# Homo sapiens SRSF4 (Serine/arginine-rich splicing factor 4) (entries 1 to 272 of 817)

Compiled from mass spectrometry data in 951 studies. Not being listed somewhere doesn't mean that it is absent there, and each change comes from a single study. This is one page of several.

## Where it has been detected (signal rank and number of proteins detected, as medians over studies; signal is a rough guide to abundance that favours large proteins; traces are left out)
LP-1 cells [rank 95 of 8100 (1 study)]
OPM-2 cells [rank 110 of 8100 (1 study)]
stem cell-derived islets [rank 86 of 4700 (1 study)]
VL-17A cells [rank 110 of 6100 (1 study)]
induced hepatocytes [rank 140 of 5900 (1 study)]
MAST109 cells [rank 170 of 8700 (1 study)]
melanoma [rank 130 of 4800 (1 study)]
Mast97 cells [rank 190 of 8700 (1 study)]
KCNR cells [rank 190 of 8700 (1 study)]
PEO1 cells [rank 170 of 6300 (1 study)]
lymphoma cell lines [rank 220 of 9100 (1 study)]
OV231 cells [rank 200 of 7200 (1 study)]
N/TERT-1 keratinocytes [rank 280 of 6900 (1 study)]
neurons [rank 260 of 5800 (1 study)]
OV81.2 cells [rank 300 of 7200 (1 study)]
LGG275 astrocytoma cells [rank 260 of 5300 (1 study)]
articular chondrocytes [rank 330 of 7200 (1 study)]
double-positive cells [rank 300 of 5800 (1 study)]
colorectal adenoma [rank 280 of 5200 (2 studies, 120 to 450)]
telencephalic organoids [rank 310 of 5900 (1 study)]
pheochromocytoma cells [rank 270 of 3600 (1 study)]
neural progenitor cells [rank 360 of 6500 (4 studies, 270 to 2300)]
pancreatic stroma [rank 340 of 5300 (1 study)]
patient-derived tumoroids [rank 390 of 6600 (1 study)]
iPSC-derived dopaminergic neurons [rank 480 of 8800 (1 study)]
MD55A3 cells [rank 460 of 7700 (1 study)]
OVCAR-3 cells [rank 510 of 8700 (2 studies, 240 to 780)]
AGS cells [rank 400 of 5300 (3 studies, 370 to 3100)]
brainstem organoids [rank 310 of 3000 (1 study)]
gastric cancer cell lines [rank 500 of 7500 (1 study)]
fibroblasts (Homo sapiens with Human betaherpesvirus 5) [rank 480 of 6900 (1 study)]
exocrine pancreas parenchyma [rank 450 of 5900 (1 study)]
RD cells [rank 520 of 7700 (2 studies, 460 to 580)]
frontal lobe [rank 320 of 3000 (1 study)]
DAOY cells [rank 490 of 5900 (2 studies, 320 to 670)]
PSN1 cells [rank 610 of 8900 (1 study)]
CHME3 cells [rank 420 of 3800 (1 study)]
pluripotent stem cell-derived neurons [rank 440 of 4100 (1 study)]
pluripotent stem cells [rank 530 of 5600 (1 study)]
hESC-derived organoids [rank 610 of 7200 (1 study)]
placental villi [rank 420 of 3200 (1 study)]
nasal epithelium ALI culture (Homo sapiens with Severe acute respiratory syndrome coronavirus 2) [rank 510 of 4300 (1 study)]
nasal epithelium ALI culture [rank 510 of 4300 (1 study)]
A-498 cells [rank 680 of 7400 (1 study)]
Ishikawa cells [rank 660 of 6800 (1 study)]
Purkinje cells [rank 470 of 3400 (1 study)]
SEM cells [rank 730 of 8100 (1 study)]
ABC-1 cells [rank 470 of 3300 (1 study)]
NT2 cells [rank 650 of 6100 (2 studies, 370 to 920)]
HFFF2 cells (Homo sapiens with Human betaherpesvirus 5) [rank 680 of 6800 (1 study)]
neural stem cells [rank 770 of 8400 (2 studies, 150 to 1400)]
DKFZ-BT66 cells [rank 630 of 5700 (1 study)]
dental plaque (microbial community with Homo sapiens) [rank 420 of 2500 (1 study)]
A549-ACE2 cells (Homo sapiens with Severe acute respiratory syndrome-related coronavirus) [rank 640 of 5700 (1 study)]
KBM-7 cells [rank 740 of 7500 (1 study)]
T-ALL cells [rank 600 of 4800 (2 studies, 260 to 940)]
prostate cancer cells [rank 820 of 8400 (2 studies, 140 to 1500)]
RH36 cells [rank 590 of 4300 (1 study)]
HSMM-C3 cells [rank 590 of 4100 (1 study)]
DKFZ-BT40 cells [rank 690 of 5600 (1 study)]
anterior lens capsule [rank 680 of 5500 (1 study)]
KM12 cells [rank 690 of 5500 (2 studies, 630 to 750)]
diffuse intrinsic pontine glioma cells [rank 480 of 2600 (1 study)]
midbrain organoids [rank 750 of 6300 (1 study)]
OECM-1 cells [rank 780 of 6700 (1 study)]
HEK293T cells [rank 720 of 5600 (38 studies, middle half 460 to 1900)]
kidney tubular epithelial cells [rank 930 of 9200 (1 study)]
CD34+ hematopoietic stem/progenitor cells [rank 810 of 7000 (1 study)]
CD8+ T cells [rank 520 of 2800 (2 studies, 250 to 790)]
HFFF2 cells [rank 840 of 6700 (1 study)]
293T cells (Homo sapiens with Severe acute respiratory syndrome coronavirus 2) [rank 890 of 7600 (1 study)]
placenta [rank 470 of 2000 (2 studies, 450 to 480)]
B cells [rank 740 of 4900 (2 studies, 510 to 970)]
head and neck squamous cell carcinoma tumor [rank 1000 of 9200 (1 study)]
HEK293 cells [rank 830 of 6000 (38 studies, middle half 200 to 1700)]
osteosarcoma cells [rank 910 of 7100 (1 study)]
Flp-In 293 cells [rank 940 of 7700 (1 study)]
HaCaT cells (Homo sapiens with Human alphaherpesvirus 1) [rank 820 of 5800 (1 study)]
BT-549 cells [rank 830 of 5900 (4 studies, 820 to 1500)]
KGN cells [rank 740 of 4600 (2 studies, 560 to 910)]
BT-474 cells [rank 860 of 6100 (3 studies, 420 to 2900)]
dermal microvascular endothelial cells [rank 900 of 6700 (2 studies, 300 to 1500)]
iPSC-derived neural cells [rank 1000 of 8300 (1 study)]
HEK293T cells (Homo sapiens with Severe acute respiratory syndrome coronavirus 2) [rank 800 of 5200 (1 study)]
microglia [rank 950 of 7200 (1 study)]
HLE-B3 cells [rank 760 of 4600 (1 study)]
BLM cells [rank 1000 of 7700 (1 study)]
JJN-3 cells [rank 1100 of 8400 (1 study)]
SH-SY5Y cells [rank 1000 of 7300 (14 studies, middle half 490 to 1800)]
uterine fluid [rank 580 of 2400 (1 study)]
MUTZ-3 cells [rank 770 of 4200 (1 study)]
colon [rank 800 of 4400 (4 studies, 160 to 1300)]
GP2d cells [rank 960 of 6200 (1 study)]
HMC3 cells [rank 1100 of 8200 (1 study)]
CD4+ T cells [rank 890 of 5200 (4 studies, 310 to 2300)]
U937 cells [rank 910 of 5400 (6 studies, 480 to 2100)]
choroid plexus organoids [rank 990 of 6300 (1 study)]
pancreatic neuroendocrine neoplasm [rank 1100 of 7000 (1 study)]
RERF-LC-KJ cells [rank 730 of 3300 (1 study)]
NCI-H929 cells [rank 1200 of 8500 (1 study)]
temporal cortex [rank 950 of 5300 (1 study)]
placental villi (Homo sapiens with Zika virus) [rank 740 of 3200 (1 study)]
mobilized peripheral blood CD34+ cells [rank 1200 of 8300 (1 study)]
HaCaT cells [rank 920 of 4900 (6 studies, 400 to 3400)]
K562 cells [rank 1000 of 6200 (19 studies, middle half 570 to 2300)]
skin tumor [rank 790 of 3500 (2 studies, 310 to 1300)]
proximal colon [rank 520 of 1600 (1 study)]
MEG-01 cells [rank 1100 of 7300 (2 studies, 920 to 1400)]
dermal lymphatic endothelial cells [rank 910 of 4600 (1 study)]
distal colon [rank 540 of 1600 (1 study)]
HFFF-TERT fibroblasts (Homo sapiens with Vaccinia virus) [rank 1100 of 6900 (2 studies, 990 to 1300)]
lymphoblastoid cells [rank 700 of 2700 (1 study)]
HFFF-TERT fibroblasts [rank 1100 of 6900 (2 studies, 980 to 1300)]
granulosa cells [rank 990 of 5200 (2 studies, 220 to 1800)]
MelJuSo cells [rank 1100 of 6700 (1 study)]
HMy2.C1R cells [rank 1200 of 7700 (1 study)]
MCF10A cells [rank 970 of 4900 (8 studies, middle half 520 to 1800)]
NALM-6 cells [rank 1300 of 8100 (1 study)]
leukemic stem/progenitor cells [rank 1200 of 7800 (1 study)]
intermediate monocytes [rank 890 of 4100 (1 study)]
iPSC-derived cardioids [rank 950 of 4600 (1 study)]
pericytes (Homo sapiens with Severe acute respiratory syndrome coronavirus 2) [rank 1100 of 6500 (1 study)]
GSC456 glioblastoma stem cells [rank 1200 of 7000 (1 study)]
valve interstitial cells [rank 1200 of 7600 (1 study)]
embryoid bodies [rank 1200 of 7200 (1 study)]
A375R cells [rank 1100 of 5600 (1 study)]
HGEK-16 gingival keratinocytes [rank 800 of 3100 (1 study)]
HEL cells [rank 1100 of 5500 (1 study)]
WI-38 cells [rank 720 of 2500 (1 study)]
astrocytes (Homo sapiens with Human immunodeficiency virus 1 with Severe acute respiratory syndrome coronavirus 2) [rank 1100 of 5600 (1 study)]
SGBS preadipocytes [rank 740 of 2600 (1 study)]
tumor [rank 1200 of 6200 (1 study)]
LNCaP AI cells [rank 1200 of 6700 (1 study)]
hTERT RPE-1 cells [rank 1300 of 7800 (2 studies, 420 to 2200)]
SW1990 cells [rank 1200 of 7000 (1 study)]
pericytes (Homo sapiens with Human immunodeficiency virus 1 with Severe acute respiratory syndrome coronavirus 2) [rank 1200 of 6500 (1 study)]
prostate [rank 910 of 3800 (2 studies, 400 to 1400)]
fibroblasts (Homo sapiens with human cytomegalovirus) [rank 1200 of 6600 (1 study)]
giant cell tumor of bone cells [rank 1300 of 7000 (1 study)]
Ramos cells [rank 1200 of 6600 (3 studies, 860 to 2800)]
glioma stem cells [rank 1300 of 7000 (3 studies, 440 to 1800)]
U1 cells (Homo sapiens with Human immunodeficiency virus 1) [rank 1200 of 6400 (1 study)]
terminal ileum [rank 590 of 1500 (1 study)]
colon organoids [rank 1300 of 7500 (1 study)]
bronchial epithelial cells (Homo sapiens with Severe acute respiratory syndrome coronavirus 2) [rank 1100 of 5400 (1 study)]
differentiated neural progenitor cells [rank 1200 of 5900 (1 study)]
NCI-H1975 cells [rank 1400 of 7900 (1 study)]
iPSC-derived neurons [rank 1300 of 6800 (4 studies, 820 to 1800)]
SK-MEL-147 cells [rank 1400 of 8000 (1 study)]
air-liquid interface bronchial epithelial cultures (Homo sapiens with Rhinovirus C) [rank 680 of 1900 (1 study)]
D283 Med cells [rank 1500 of 9600 (1 study)]
QBI-293 cells [rank 1300 of 7000 (1 study)]
A375 cells [rank 1300 of 6400 (8 studies, middle half 860 to 2500)]
HGEK-16 gingival keratinocytes (Homo sapiens with Aggregatibacter actinomycetemcomitans) [rank 910 of 3300 (1 study)]
induced neurons [rank 1400 of 7600 (3 studies, 1400 to 1700)]
MOLM-13 cells [rank 1400 of 7600 (2 studies, 340 to 2400)]
HAP1 cells [rank 1300 of 7100 (11 studies, middle half 990 to 2400)]
HGEK-16 gingival keratinocytes (Homo sapiens with Aggregatibacter aphrophilus with Aggregatibacter actinomycetemcomitans) [rank 920 of 3300 (1 study)]
fibroblasts (Homo sapiens with Murine respirovirus) [rank 1400 of 7300 (1 study)]
A673 cells [rank 1200 of 5900 (2 studies, 700 to 1800)]
C-33 A cells [rank 600 of 1400 (1 study)]
HGEK-16 gingival keratinocytes (Homo sapiens with Aggregatibacter aphrophilus) [rank 930 of 3300 (1 study)]
bronchial epithelial cells (Homo sapiens with Severe acute respiratory syndrome-related coronavirus) [rank 1200 of 5400 (1 study)]
skin [rank 1100 of 4200 (4 studies, 590 to 2300)]
bone marrow mesenchymal stromal cells [rank 1200 of 5800 (1 study)]
synovial fibroblasts [rank 1300 of 6000 (1 study)]
LS174T cells [rank 1300 of 6000 (1 study)]
neural retina [rank 470 of 810 (1 study)]
testis [rank 1000 of 3900 (2 studies, 950 to 1100)]
SK-MEL-2 cells [rank 1500 of 8000 (1 study)]
astrocytes (Homo sapiens with Severe acute respiratory syndrome coronavirus 2) [rank 1200 of 5600 (1 study)]
SiHa cells [rank 630 of 1400 (1 study)]
cerebral organoids [rank 1300 of 5700 (8 studies, middle half 760 to 2000)]
HFFF-TERT fibroblasts (Homo sapiens with Human betaherpesvirus 5) [rank 1400 of 7000 (2 studies, 1300 to 1500)]
cortical organoids [rank 1200 of 4800 (5 studies, 350 to 3800)]
PC-3 cells [rank 1400 of 7200 (4 studies, 210 to 3700)]
SK-MEL-239 cells [rank 1200 of 4700 (1 study)]
MV4-11 cells [rank 1400 of 6300 (6 studies, 430 to 2600)]
pleura [rank 1300 of 5500 (1 study)]
renal proximal tubular epithelial cells [rank 1500 of 7500 (1 study)]
patient-derived glioblastoma cells [rank 1100 of 4100 (1 study)]
iPSC-derived endothelial cells [rank 1400 of 6700 (1 study)]
MOLT-4 cells [rank 1300 of 5600 (2 studies, 930 to 1600)]
MRC-5 cells (Homo sapiens with Simian adenovirus Y25 with Severe acute respiratory syndrome coronavirus 2) [rank 1300 of 5900 (1 study)]
iPSC-derived retinal pigment epithelium [rank 1500 of 7600 (1 study)]
monocytes [rank 1000 of 3400 (2 studies, 760 to 1300)]
bone marrow stromal stem cells [rank 1100 of 3700 (1 study)]
A431 cells [rank 1500 of 7900 (3 studies, 1000 to 2400)]
LM2 cells [rank 1500 of 7400 (1 study)]
EBC-1 cells [rank 1200 of 5000 (2 studies, 1100 to 1300)]
iPSC-derived astrocytes [rank 1400 of 6800 (3 studies, 520 to 2200)]
myoblasts (Homo sapiens with Zika virus) [rank 1000 of 3300 (1 study)]
iPSC-derived neural stem cells (Homo sapiens with Zika virus) [rank 680 of 1500 (1 study)]
renal proximal tubular epithelial cells (Homo sapiens with BK polyomavirus) [rank 1500 of 7500 (1 study)]
HFFF-TERT fibroblasts (Homo sapiens with human cytomegalovirus) [rank 1300 of 5800 (1 study)]
cancer cell lines [rank 1500 of 6900 (2 studies, 480 to 2500)]
interventricular septum [rank 1300 of 5400 (1 study)]
medulloblastoma tumor [rank 1600 of 8300 (1 study)]
myoblasts [rank 1100 of 3400 (1 study)]
fibroblasts [rank 1500 of 6800 (5 studies, 850 to 2900)]
endothelial colony forming cells [rank 1700 of 8300 (1 study)]
stem cell-derived cerebral organoids [rank 1400 of 5600 (1 study)]
iPSC-derived cortical neurons [rank 1400 of 5500 (2 studies, 230 to 2500)]
monocyte-derived dendritic cells [rank 850 of 2100 (1 study)]
bronchial epithelial cells [rank 1100 of 3700 (3 studies, 550 to 1500)]
myotubes [rank 1300 of 4800 (1 study)]
H460 cells [rank 1500 of 6500 (1 study)]
adrenal gland [rank 1500 of 6300 (3 studies, 1000 to 2400)]
lung [rank 1400 of 5700 (4 studies, 600 to 3000)]
brain endothelial cells [rank 1700 of 8500 (1 study)]
induced pluripotent stem cells [rank 1700 of 7700 (12 studies, middle half 1000 to 2000)]
HUVEC [rank 1600 of 7500 (4 studies, 360 to 2000)]
urothelial cells (Homo sapiens with BK polyomavirus) [rank 1700 of 7500 (1 study)]
cortical plate [rank 970 of 2600 (1 study)]
OCI-Ly1 cells [rank 1700 of 7900 (1 study)]
medulloblastoma [rank 1700 of 7700 (2 studies, 1600 to 1700)]
MIA PaCa-2 cells [rank 1400 of 5200 (10 studies, middle half 780 to 2100)]
breast [rank 1600 of 6600 (2 studies, 1400 to 1700)]
urothelial cells [rank 1700 of 7500 (1 study)]
trophectoderm-like cells [rank 1800 of 8600 (1 study)]
OSU-CLL cells [rank 560 of 840 (1 study)]
SF188 cells [rank 1000 of 2800 (1 study)]
RKO cells [rank 1500 of 5900 (7 studies, 820 to 4000)]
mammary epithelial and breast cancer cell lines [rank 1300 of 4300 (1 study)]
kidney [rank 1200 of 3700 (2 studies, 740 to 1600)]
AsPC-1 cells [rank 1600 of 6700 (1 study)]
pericytes [rank 1600 of 6500 (1 study)]
cardiac endothelial cells [rank 1800 of 8400 (1 study)]
OVCAR-8 cells [rank 1600 of 6300 (2 studies, 670 to 2500)]
ventricular zone [rank 1000 of 2600 (1 study)]
HT-29 cells [rank 1700 of 7500 (5 studies, 300 to 4800)]
BT40 cells [rank 1300 of 4600 (1 study)]
aortic endothelial cells [rank 1600 of 6100 (2 studies, 1200 to 1900)]
NCI-H292 cells [rank 1500 of 6000 (1 study)]
seminal vesicle [rank 850 of 1800 (1 study)]
T cells [rank 1300 of 4400 (5 studies, 370 to 2400)]
kidney endothelial cells [rank 1900 of 8500 (1 study)]
HCT-15 cells [rank 1500 of 5400 (1 study)]
Merkel cell carcinoma xenograft tumor (Homo sapiens with Mus musculus) [rank 2100 of 11000 (1 study)]
lung endothelial cells [rank 1900 of 8500 (1 study)]
pancreatic islets [rank 1400 of 4700 (1 study)]
A549 cells (Homo sapiens with Influenza A virus) [rank 1900 of 8600 (3 studies, 1300 to 2700)]
umbilical vein endothelial cells [rank 1300 of 4100 (6 studies, 710 to 3300)]
iPSC-derived neuronal cells [rank 1800 of 7600 (1 study)]
iPSC-derived cardiac cells [rank 1700 of 6800 (1 study)]
CD8+ T cell clones [rank 1100 of 2800 (1 study)]
DLD-1 cells [rank 1500 of 5200 (6 studies, 220 to 2900)]
liver endothelial cells [rank 1900 of 8400 (1 study)]
thymus [rank 1200 of 3100 (1 study)]
peripheral blood mononuclear cells [rank 1600 of 6100 (4 studies, 1100 to 2500)]
pelvis [rank 1500 of 5400 (1 study)]
T-REx-293 cells [rank 1800 of 7100 (2 studies, 880 to 2600)]
iPSC-derived neural stem cells (Homo sapiens with Dengue virus) [rank 810 of 1500 (1 study)]
pancreas [rank 1700 of 6300 (2 studies, 1100 to 2300)]
trophoblast stem cells [rank 1400 of 4400 (1 study)]
NLF cells [rank 1300 of 3600 (1 study)]
MRC-5 cells [rank 1400 of 4700 (2 studies, 1400 to 1500)]
pancreatic tumor [rank 1900 of 8200 (2 studies, 900 to 2900)]
retina [rank 1400 of 4100 (2 studies, 1200 to 1500)]
293T cells [rank 1600 of 5400 (2 studies, 920 to 2200)]
iPSC-derived neural stem cells [rank 820 of 1500 (1 study)]
brown adipocytes [rank 1200 of 3100 (1 study)]
HEL92.1.7 cells [rank 1600 of 5800 (1 study)]
H9 embryonic stem cells [rank 1400 of 4600 (1 study)]
bone marrow mesenchymal stem cells [rank 1600 of 5500 (2 studies, 1500 to 1700)]
blood outgrowth endothelial cells [rank 2000 of 8300 (1 study)]
LNCaP-abl cells [rank 930 of 1900 (1 study)]
CD4+CCR6+ T cells [rank 1500 of 5000 (1 study)]
SNU-C5 cells [rank 1900 of 8000 (1 study)]
heart [rank 1400 of 4200 (3 studies, 1200 to 1400)]
A549-ACE2 cells (Homo sapiens with Severe acute respiratory syndrome coronavirus 2) [rank 1600 of 5700 (3 studies, 670 to 2000)]
BEAS-2B cells [rank 900 of 1700 (2 studies, 470 to 1300)]